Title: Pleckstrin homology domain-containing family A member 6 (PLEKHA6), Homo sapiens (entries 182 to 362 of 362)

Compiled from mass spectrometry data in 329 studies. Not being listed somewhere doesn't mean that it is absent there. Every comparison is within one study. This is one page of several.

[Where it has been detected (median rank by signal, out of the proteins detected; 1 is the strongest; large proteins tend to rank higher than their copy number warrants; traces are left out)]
- lung tumor  #4100 of 6800 (2 studies, 3400 to 4900)
- LNCaP cells  #4400 of 7600 (2 studies, 3700 to 5000)
- HepG2 cells  #4600 of 8200 (9 studies, middle half 3700 to 5200)
- Huh7 cells  #4600 of 8200 (5 studies, 2200 to 5200)
- urothelial cells (Homo sapiens with BK polyomavirus)  #4400 of 7500 (1 study)
- 2-cell embryo  #4000 of 6100 (1 study)
- EGI-1 cells  #3900 of 5800 (1 study)
- choroid plexus organoids  #4100 of 6300 (1 study)
- urothelial cells  #4500 of 7500 (1 study)
- induced pluripotent stem cells  #4500 of 7500 (2 studies, 4300 to 4700)
- Mast97 cells  #5000 of 8700 (1 study)
- kidney tubular epithelial cells  #5200 of 9200 (1 study)
- MAST109 cells  #5300 of 8700 (1 study)
- SW480 cells  #5100 of 7900 (3 studies, 2700 to 5700)
- ARPE-19 cells  #5200 of 8300 (1 study)
- skin organoid epidermis  #4900 of 7100 (1 study)
- Flp-In T-REx 293 cells  #5300 of 8300 (1 study)
- iPSC-derived cardiomyocytes  #5400 of 8500 (2 studies, 3900 to 6900)
- ovarian tumor  #5100 of 7300 (3 studies, 4400 to 5300)
- 1321N1 cells  #6400 of 11000 (1 study)
- iPSC-derived dopaminergic neurons  #5800 of 8800 (1 study)
- HMC3 cells  #5600 of 8200 (1 study)
- DLD-1 cells  #6200 of 9300 (2 studies, 6000 to 6300)
- foreskin fibroblasts  #6100 of 8800 (1 study)
- trophectoderm-like cells  #6000 of 8600 (1 study)
- prostate cancer cells  #6700 of 9600 (1 study)

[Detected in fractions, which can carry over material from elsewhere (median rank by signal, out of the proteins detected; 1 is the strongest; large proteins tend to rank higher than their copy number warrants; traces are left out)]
- SH-SY5Y cells, mitochondria  #540 of 3000 (1 study)
- NBL-S cells, plasma membrane  #980 of 4800 (1 study)
- NB-EBC1 cells, plasma membrane  #1100 of 5000 (1 study)
- A549 cells, early endosomes (Homo sapiens with Influenza A virus)  #1400 of 7400 (1 study)
- cerebral cortex, synaptoneurosomes  #1400 of 5400 (1 study)
- neuroblastoma xenograft, plasma membrane  #1300 of 4400 (1 study)
- angular gyrus, sarkosyl-insoluble fraction  #1700 of 7500 (1 study)

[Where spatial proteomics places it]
- mitochondrion  NCI-H1975 cells, NCI-H2009 cells
- chromatin  CFBE41o- cells

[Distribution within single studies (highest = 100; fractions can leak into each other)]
- prostate cancer cell lines 100, stomach cancer cell lines 84, autonomic ganglia cancer cell lines 83, biliary tract cancer cell lines 82, down to haematopoietic and lymphoid cancer cell lines 9
- HCC1187 cells 100, HCC1937 cells 87, SK-BR-3 cells 79, HCC70 cells 78, down to BT-549 cells 39
- T47D cells 100, BT-20 cells 65, MCF7 cells 54, HCC1143 cells 40, down to MDA-MB-157 cells 33
- hepatocytes 100
- HT-29 cells 100, induced pluripotent stem cells 19, RKO cells 15
- SU.86.86 cells 100, TT cells 50, COR-L24 cells 25, KYSE-270 cells 4
- Hep3B cells 100, PLC/PRF/5 cells 93, HuH-6 cells 91, HuH-1 cells 89, down to SNU-387 cells 11
- HPAC cells 100, AsPC-1 cells 62, Panc 10.05 cells 26, MIA PaCa-2 cells 6, down to SW1990 cells 5
- Hep3B cells 100, PLC/PRF/5 cells 94, Huh-6 cells 91, HuH-1 cells 89, down to PH5CH-LTm cells 4

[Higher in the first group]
- human A431 epidermoid carcinoma cells; gefitinib (48 h) vs untreated, both with control siRNA: 1.6× (n=3)
- human A549 cells with doxycycline-induced expression of a V5-tagged protein; interferon alpha (500 U/mL, 16 h) vs untreated, in eGFP-expressing cells: 1.8× (n=3)
- surgically resected breast tissue from patients with triple-negative breast cancer; triple-negative breast tumor vs matched adjacent non-tumor tissue: 2× (n=9)
- human neural stem cells differentiated in culture for 14 days vs human neural stem cells in culture; 14 days of differentiation (PBS) vs undifferentiated: quantified only in PBS (n=3)
- embryoid bodies differentiated from human HS980 embryonic stem cells vs human HS980 embryonic stem cells; embryoid body differentiation vs undifferentiated stem cells: 1.8× (n=3)
- microdissected parenchymal regions of pancreas from pancreatic ductal adenocarcinoma patients; neoplastic parenchyma vs histologically healthy acinar parenchyma: 2.8× (n=9)
- human HFFF-TERT fibroblasts; MG132 (from 2 h after infection) vs no MG132, in vaccinia virus infection at 12 h: 1.3× (n=3)
- human HT-29 colorectal adenocarcinoma cells; 25 µM mitragynine (24 h) vs DMSO vehicle: 2.3× (n=5)
- human HT-29 colorectal adenocarcinoma cells; 50 µM mitragynine (24 h) vs DMSO vehicle: 1.6× (n=5)
- induced hepatocytes differentiated from human iPSCs in culture vs human induced pluripotent stem cells; induced hepatocytes vs iPSCs, both control: quantified only in iHep control (n=5)
- human hiPSC-derived Ngn2-induced neurons vs human hiPSCs; Ngn2-induced neurons (18 days) vs hiPSCs: 13× (n=2)
- H9 human embryonic stem cells differentiating into induced neurons by NGN2 induction; day 4 vs day 0 of neuronal differentiation: 2.3× (n=2)
- H9 human embryonic stem cells differentiating into induced neurons by NGN2 induction; day 6 vs day 0 of neuronal differentiation: 2.3× (n=2)
- H9 human embryonic stem cells differentiating into induced neurons by NGN2 induction; day 8 vs day 0 of neuronal differentiation: 2.4× (n=2)
- H9 human embryonic stem cells differentiating into induced neurons by NGN2 induction; day 10 vs day 0 of neuronal differentiation: 3.3× (n=2)
- H9 human embryonic stem cells differentiating into induced neurons by NGN2 induction; day 12 vs day 0 of neuronal differentiation: 4.7× (n=2)
- human iPSC-derived cells carrying doxycycline-inducible NGN2, cultured feeder-free; day 7 of neuronal induction vs undifferentiated iPSCs: 3.5× (n=3)
- human iPSC-derived cells carrying doxycycline-inducible NGN2, cultured feeder-free; day 14 of neuronal induction vs undifferentiated iPSCs: 2.2× (n=3)
- human induced pluripotent stem cells differentiated into keratinocytes in culture; day 17 of differentiation vs day 0: 5.3× (n=5)
- human KOLF2.1J iPSCs differentiated into neurons in culture; day 3 of neuronal differentiation vs undifferentiated iPSCs: 1.8× (n=5)
- human KOLF2.1J iPSCs differentiated into neurons in culture; day 7 of neuronal differentiation vs undifferentiated iPSCs: 8.6× (n=5)
- human KOLF2.1J iPSCs differentiated into neurons in culture; day 10 of neuronal differentiation vs undifferentiated iPSCs: 7.8× (n=5)
- human KOLF2.1J iPSCs differentiated into neurons in culture; day 14 of neuronal differentiation vs undifferentiated iPSCs: 6.4× (n=5); this study has 2 more such comparisons
- human NGN3-inducible iPSC-derived neurons (NGN3m line) differentiated in culture; day 5 vs day 3 of doxycycline-induced NGN3 differentiation: 3.7× (n=3)
- human Ff-I01 iPSCs differentiated into hepatocyte-like cells in 2D culture; day 7 of differentiation vs day 0 iPSCs: 1.4× (n=3)
- human Ff-I01 iPSCs differentiated into hepatocyte-like cells in 2D culture; day 9 of differentiation vs day 0 iPSCs: 2.3× (n=3)
- human Ff-I01 iPSCs differentiated into hepatocyte-like cells in 2D culture; day 13 of differentiation vs day 0 iPSCs: 1.7× (n=3)
- human Ff-I01 iPSCs differentiated into hepatocyte-like cells in 2D culture; day 17 of differentiation vs day 0 iPSCs: 6.1× (n=2)
- human Ff-I01 iPSCs differentiated into hepatocyte-like cells in 2D culture; day 21 of differentiation vs day 0 iPSCs: 3.2× (n=3)
- human LNCaP cells grown in charcoal-stripped serum medium; 10 nM R1881 vs ethanol vehicle: 2.3× (n=3)
- human LNCaP cells; compound T (48 h) vs DMSO: 2× (n=3)
- human LUHMES cells differentiated towards neurons in culture; day 15 of differentiation vs day 0, wild type: quantified only in WT day 15 (n=3)
- human iPSC-derived patterned motor neurons; differentiation time point 10 vs time point 1: 4.9× (n=2)
- human NB1 neuroblastoma cells; ALKAL2 with lorlatinib vs ALKAL2 alone, 24 h: 2× (n=2)
- pancreatic cells differentiated in vitro from human embryonic stem cell line HUES8; day 59 duct-like organoids vs day 13 pancreatic progenitors: 3.5× (n=3)
- human SH-SY5Y neuroblastoma cells; retinoic acid (7 days) vs vehicle: quantified only in RA 7 d (n=3)
- human SH-SY5Y neuroblastoma cells; retinoic acid in 10% FBS for 6 days vs undifferentiated: 2× (n=3)
- human SH-SY5Y neuroblastoma cells; retinoic acid in 3% FBS for 6 days vs undifferentiated: 2.2× (n=3)
- 3D aggregates of human embryonic stem cell-derived cardiomyocytes (H9 line), 60 days old; sham-irradiated cultures at 7 days vs 1 day: 1.9× (n=5)
- human SW620 colorectal adenocarcinoma cells vs human SW480 colorectal adenocarcinoma cells; SW620 vs SW480 cells: 1.7× (n=3)
- human naive pluripotent stem cells differentiated in 2D culture toward trophectoderm; 2% DMSO vs N2B27 medium without DMSO: 5.5×
- human WI-38 fibroblast cells; aging vs control: 2.2×

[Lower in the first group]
- human 22Rv1 prostate cancer cells expressing CRISPRi; PTGES3 CRISPRi knockdown vs control sgRNA: 3.9× (n=3)
- adrenal gland tissue from children; adrenocortical tumour vs normal adrenal tissue: 3.5× (n=32)
- extracellular vesicles isolated from the interstitium of human colon tissue; colon tumour vs non-tumour mucosa: 3.3× (n=10)
- colon mucosa from surgical resections of humans; inflamed Crohn's disease vs non-IBD control: 2× (n=8)
- colorectal carcinoma tissue vs colorectal adenoma tissue; colorectal cancer vs adenoma: 1.6× (n=30)
- cultured human cells; FBL knockdown vs scrambled control, 48 h: 1.7× (n=3)
- cultured human cells; FBL knockdown vs scrambled control, 96 h: 2.1× (n=3)
- laser-microdissected epithelial cells from human fallopian tube lesions and high-grade serous carcinoma; STIL vs FOXJ1-negative epithelium: 1.6× (n=8)
- laser-microdissected epithelial cells from human fallopian tube lesions and high-grade serous carcinoma; invasive carcinoma vs FOXJ1-negative epithelium: 2× (n=6)
- human HCCLM3 hepatocellular carcinoma cells; TGFB1 (10 ng/mL, 48 h) vs untreated: 1.8× (n=3)
- human HFF-1 foreskin fibroblasts; HCMV infection (72 h) vs mock, in ZAP knockout cells: 1.5× (n=4)
- human Huh7 hepatoma cells; MERS-CoV infection (24 h) vs mock: 1.4× (n=3)
- H9 human embryonic stem cells differentiating into induced neurons by NGN2 induction; day 1 vs day 0 of neuronal differentiation: 1.6× (n=2)
- human iPSC-derived cardiomyocytes; day 60 vs day 5 of maturation, cTnC D65A mutant: quantified only in D65A day 5 (n=3)
- human induced pluripotent stem cells differentiated into keratinocytes in culture; passage 0 vs day 17 of differentiation: 3.1× (n=5)
- human JMSU1 bladder cancer cells; erdafitinib-resistant vs parental: 1.7× (n=3)
- human LNCaP prostate cancer cells vs human RWPE-1 benign prostate epithelial cells; LNCaP prostate cancer cells vs benign RWPE-1 cells, both in MEM: 4.3× (n=3)
- early-stage non-small cell lung cancer tumours; squamous cell carcinoma vs adenocarcinoma: 2.2× (n=32)
- early-stage non-small cell lung cancer tumours; large cell neuroendocrine carcinoma vs adenocarcinoma: 1.8× (n=10)
- human MCF7 breast cancer cells; long-term estrogen-deprived (LTED) vs parental, both serum-starved and unstimulated: 1.6× (n=3)
- human MCF7 breast cancer cells; tamoxifen-resistant (TAMR) vs parental, both serum-starved and unstimulated: 3× (n=3)
- human MCF7 breast cancer cells; tamoxifen-resistant (TAMR) cells with 4-hydroxytamoxifen vs parental cells in normal medium: 1.7× (n=3)
- human MCF7 breast cancer cells; long-term estrogen deprivation vs parental regular medium: 1.6× (n=3)
- human NB1 neuroblastoma cells; ALKAL2 (24 h) vs untreated: 1.5× (n=2)
- human PC-3 prostate cancer cells; long-term zinc treatment vs untreated: 3.1× (n=3)
- human PC3 prostate cancer cells vs human RWPE-1 benign prostate epithelial cells; PC3 prostate cancer cells vs benign RWPE-1 cells, both in MEM: 2.8× (n=3)
- neurons differentiated from human pluripotent stem cells; fragile X syndrome vs control: quantified only in Control (n=4)
- laser-microdissected cells from formalin-fixed prostate tissue of a patient with signet ring cell carcinoma; signet ring carcinoma cells vs non-cancerous epithelial cells: 1.9× (n=3)
- human induced pluripotent stem cell-derived retinal pigment epithelium monolayers; 12 h after enzymatic dissociation vs undissociated monolayer: 1.5× (n=3)
- human induced pluripotent stem cell-derived retinal pigment epithelium monolayers; 48 h after enzymatic dissociation vs undissociated monolayer: 2× (n=3)
- human SH-SY5Y neuroblastoma cells; heterozygous USP7 knockout vs wild type, undifferentiated: 1.6× (n=3)
- human SH-SY5Y neuroblastoma cells; differentiation for 10 days vs undifferentiated, wild type: 3× (n=3)

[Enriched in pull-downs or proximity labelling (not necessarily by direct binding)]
- co-immunoprecipitations from human A549-ACE2 cells; anti-SND1 pull-down vs IgG, uninfected cells: 3.3× (n=2)
- co-immunoprecipitations from human A549-ACE2 cells; anti-SND1 pull-down vs IgG, SARS-CoV-2 infected cells: 3.2× (n=2)
- streptavidin bead pull-downs from lysates of differentiated human KM571 muscle cells; LNA phosphorothioate SSO pull-down vs beads alone: quantified only in LNA SSO (n=3)
- streptavidin bead pull-downs from lysates of differentiated human KM571 muscle cells; 2'MOE phosphorothioate SSO pull-down vs beads alone: quantified only in 2'MOE SSO (n=3)
- streptavidin bead pull-downs from lysates of differentiated human KM571 muscle cells; tcDNA phosphorothioate SSO pull-down vs beads alone: quantified only in tcDNA SSO (n=3)
- streptavidin bead pull-downs from lysates of differentiated human KM571 muscle cells; tcDNA TSB-C1 pull-down vs beads alone: quantified only in tcDNA TSB-C1 (n=3)
- streptavidin bead pull-downs from lysates of differentiated human KM571 muscle cells; tcDNA TSB-T3 pull-down vs beads alone: quantified only in tcDNA TSB-T3 (n=3)
- streptavidin pull-downs from human Flp-In T-REx HEK293 cells expressing BirA* fusion proteins, treated with tetracycline and biotin; EPHB6-BirA*-FLAG pull-down vs YFP-BirA*-FLAG control: quantified only in EPHB6 bait (n=3)
- streptavidin pull-downs of miniTurbo proximity labelling in human Flp-In T-REx 293 cells; LYN-miniTurbo pull-down vs GFP-miniTurbo, both DMSO: 4.2× (n=3)
- streptavidin pull-downs of biotinylated proteins from human HEK293 T-REx cells expressing miniTurboID-V5; PRICKLE2 miniTurboID vs miniTurboID alone: 4.7× (n=5)
- streptavidin pull-downs of biotinylated proteins from human HEK293 T-REx cells expressing miniTurboID-V5; PRICKLE3 miniTurboID vs miniTurboID alone: 7.3× (n=5)
- streptavidin pull-downs from human Hep3B hepatocellular carcinoma cells expressing doxycycline-induced BirA-tagged proteins; BirA-alpha-catenin pull-down vs BirA empty vector: quantified only in BirA-CTNNA1 (n=4)
- streptavidin pull-downs from human HLF hepatocellular carcinoma cells expressing doxycycline-induced BirA-tagged proteins; BirA-alpha-catenin pull-down vs BirA empty vector: quantified only in BirA-CTNNA1 (n=3)
- anti-AAK1 immunoprecipitates from human hTERT RPE1 cells; anti-AAK1 IP from wild-type vs AAK1 knockout cells: 7.6× (n=4)
- immunoprecipitates from oocyte-like cells differentiated from human H9 embryonic stem cells with BMP4 and BOLL overexpression; anti-BOLL pull-down vs IgG control pull-down: quantified only in anti-BOLL (n=2)

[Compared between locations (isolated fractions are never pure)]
- Homo sapiens A549 cells; late vs early endosomes, infected without amphotericin B: 3.3× lower (n=3)
- Homo sapiens; hepatic stellate cells vs hepatocytes: quantified only in Hepatocytes (n=3)
- Homo sapiens; HepG2 cells vs PH5CH hepatocytes: 1.7× higher (n=3)
- Homo sapiens; HLE cells vs PH5CH hepatocytes: 1.9× higher (n=3)
- Homo sapiens; HT-29 cells vs iPSCs: 5.2× higher (n=3)
- Homo sapiens; liver sinusoidal endothelial cells vs hepatocytes: quantified only in Hepatocytes (n=3)
- Homo sapiens; islets vs exocrine tissue, non-pregnant: 2× higher (n=6)

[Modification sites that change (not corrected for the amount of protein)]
- S1017 phosphorylation (Q9Y2H5): human H1944 lung adenocarcinoma cells grown after hormone deprivation; hydrocortisone (2.75 µM, 48 h) vs vehicle: 5× higher (n=3)
- S1024 phosphorylation (Q9Y2H5): human BT-474 cells; 10% serum (10 min) vs untreated: 7.1× lower (n=4)
- S247 and/or S251 phosphorylation (Q9Y2H5): orthotopic xenograft tumours of human HPAF-II pancreatic cancer cells in NSG mice; ETC-159 (56 h) vs vehicle: 2.5× higher (n=5)
- S313 phosphorylation (Q9Y2H5): human DLD-1 cells; 10% serum (10 min) vs untreated: 74× higher (n=4)
- S32 phosphorylation (Q9Y2H5): human BT-474 cells; 10% serum (10 min) vs untreated: 9.1× lower (n=4)
- S448 phosphorylation (Q9Y2H5): human retinal pigment epithelial cells; okadaic acid vs untreated: 1.3× higher (n=3)
- S448 phosphorylation (Q9Y2H5): human RPE1 epithelial cells; DYRK1B-SFB overexpression (doxycycline, 36 h) vs DYRK1B control line: 1.4× higher (n=2)
- S455 phosphorylation (Q9Y2H5): human cardiac myocytes (HCM) in culture; 10% serum (10 min) vs untreated: 1.8× lower (n=4)
- S459 phosphorylation (Q9Y2H5): human SW837 colorectal cancer cells; MRTX1257 (72 h) vs DMSO: 1.5× higher (n=4)
- S476 phosphorylation (Q9Y2H5): human SW837 colorectal cancer cells; MRTX1257 (72 h) vs DMSO: 1.4× higher (n=4)
- S716 phosphorylation (Q9Y2H5): human BT-474 cells; 10% serum (10 min) vs untreated: 2.1× lower (n=4)
- S777 phosphorylation (Q9Y2H5): human foreskin fibroblast HFF-1 cells; monkeypox virus infection (24 h) vs mock: 2.6× lower (n=5)
- S777 phosphorylation (Q9Y2H5): human MCF7 breast cancer cells; tamoxifen-resistant (TAMR) vs parental, both serum-starved and unstimulated: 4.9× lower (n=3)
- S777 phosphorylation (Q9Y2H5): human OVCAR5 ovarian cancer cells; cisplatin for 24 h vs untreated, V5 control cells: quantified only in V5 cisplatin 24h (n=4)
- S777 phosphorylation (Q9Y2H5): human retinal pigment epithelial cells; okadaic acid vs untreated: 1.5× lower (n=3)
- S808 phosphorylation (Q9Y2H5): human 5637 bladder cancer cells; hypoxia and glucose deprivation vs normoxia and glucose-replete: 1.8× higher (n=3)
- S808 phosphorylation (Q9Y2H5): human cardiac myocytes (HCM) in culture; 10% serum (10 min) vs untreated: 2.9× higher (n=4)
- S808 phosphorylation (Q9Y2H5): human DLD-1 cells; 10% serum (10 min) vs untreated: 1.5× higher (n=4)
- S808 phosphorylation (Q9Y2H5): human liver cancer cells; PIM3 overexpression vs control: 1.5× lower (n=3)
- S808 phosphorylation (Q9Y2H5): human pluripotent stem cells differentiating into cerebral organoids; 8 days vs 0 min of differentiation: 2.3× higher (n=4)
- S842 phosphorylation (Q9Y2H5): human cardiac myocytes (HCM) in culture; 10% serum (10 min) vs untreated: 1.8× higher (n=4)
- S842 phosphorylation (Q9Y2H5): human DLD-1 cells; 10% serum (10 min) vs untreated: 1.7× higher (n=4)
- S842 phosphorylation (Q9Y2H5): human RPE-1 retinal pigment epithelial cells; DYRK1A(WT)-SFB overexpression vs parental: 1.7× lower (n=4)
- S842 phosphorylation (Q9Y2H5): human RPE-1 retinal pigment epithelial cells; kinase-dead DYRK1A(K188R)-SFB vs wild-type DYRK1A-SFB overexpression: 1.9× higher (n=4)
- S848 phosphorylation (Q9Y2H5): human cardiac myocytes (HCM) in culture; 10% serum (10 min) vs untreated: 2.8× lower (n=4)
- S854 phosphorylation (Q9Y2H5): human BT-474 cells; 10% serum (10 min) vs untreated: 1.8× lower (n=4)
- S854 phosphorylation (Q9Y2H5): human DLD-1 cells; 10% serum (10 min) vs untreated: 4.4× lower (n=4)
- S867 phosphorylation (Q9Y2H5): human RPE-1 retinal pigment epithelial cells; DYRK1A(WT)-SFB overexpression vs parental: 2× lower (n=4)
- S867 phosphorylation (Q9Y2H5): human RPE-1 retinal pigment epithelial cells; kinase-dead DYRK1A(K188R)-SFB vs wild-type DYRK1A-SFB overexpression: 1.7× higher (n=4)
- S867 phosphorylation (Q9Y2H5): human pluripotent stem cells differentiating into cerebral organoids; 8 days vs 0 min of differentiation: 1.9× higher (n=4)
- S940 phosphorylation (Q9Y2H5): human retinal pigment epithelial cells; USP7 inhibitor (4 h) vs untreated: 1.4× higher (n=2)
- S940 phosphorylation (Q9Y2H5): human RPE-1 retinal pigment epithelial cells; DYRK1A(WT)-SFB overexpression vs parental: 2.1× lower (n=4)
- S940 phosphorylation (Q9Y2H5): human RPE-1 retinal pigment epithelial cells; kinase-dead DYRK1A(K188R)-SFB vs wild-type DYRK1A-SFB overexpression: 2.2× higher (n=4)
- S940 phosphorylation (Q9Y2H5): human SW837 colorectal cancer cells; MRTX1257 (72 h) vs DMSO: 1.5× lower (n=4)
- Y465 phosphorylation (Q9Y2H5): human HaCaT cells; 10% serum (10 min) vs untreated: 9.4× lower (n=4)
- Y492 phosphorylation (Q9Y2H5): human MCF10A cells, confluent, 24 h after medium change; PTPRK knockout vs wild type: 2.2× higher (n=3)
- Y492 phosphorylation (Q9Y2H5): human MCF7 breast cancer cells; tamoxifen-resistant (TAMR) vs parental, both serum-starved and unstimulated: 4.8× lower (n=3)
- Y492 phosphorylation (Q9Y2H5): human SW620 colorectal carcinoma cells; regorafenib, selumetinib, vemurafenib and GDC-0994 combination vs vehicle: 2.4× lower (n=2)
- Y492 phosphotyrosine (Q9Y2H5): orthotopic xenograft tumours of human HPAF-II pancreatic cancer cells in NSG mice; ETC-159 (56 h) vs vehicle: 8.6× higher (n=5)
- Y498 phosphorylation (Q9Y2H5): human SW620 colorectal carcinoma cells; regorafenib, selumetinib, vemurafenib and GDC-0994 combination vs vehicle: 2.2× lower (n=2)
- Y498 phosphotyrosine (Q9Y2H5): orthotopic xenograft tumours of human HPAF-II pancreatic cancer cells in NSG mice; ETC-159 (56 h) vs vehicle: 1.9× higher (n=5)